CDK4 inhibitor versus untreated human mesenchymal stem cells after two days of adipogenic induction

After two days of adipogenic induction, human mesenchymal stem cells exposed to a CDK4 inhibitor were compared with untreated cells. CDK4 drives the G1-to-S transition by phosphorylating the retinoblastoma protein together with D-type cyclins, and also influences adipocyte differentiation.

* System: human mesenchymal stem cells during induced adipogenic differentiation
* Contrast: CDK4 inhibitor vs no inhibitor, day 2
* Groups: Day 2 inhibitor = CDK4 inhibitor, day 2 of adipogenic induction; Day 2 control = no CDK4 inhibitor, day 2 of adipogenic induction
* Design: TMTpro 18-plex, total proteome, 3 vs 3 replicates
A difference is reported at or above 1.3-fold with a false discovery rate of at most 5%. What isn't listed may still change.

Of 6259 proteins compared, 1 was higher and none lower in “Day 2 inhibitor” than in “Day 2 control”.

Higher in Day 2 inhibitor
Cytochrome P450 1B1 (CYP1B1): 4.7×, 3/3 agree.

Cytochrome P450 1B1 rises, and more strongly than after one day of treatment. Because CYP1B1 is a textbook aryl hydrocarbon receptor target induced by many xenobiotics, the increase may reflect an off-target response to the compound.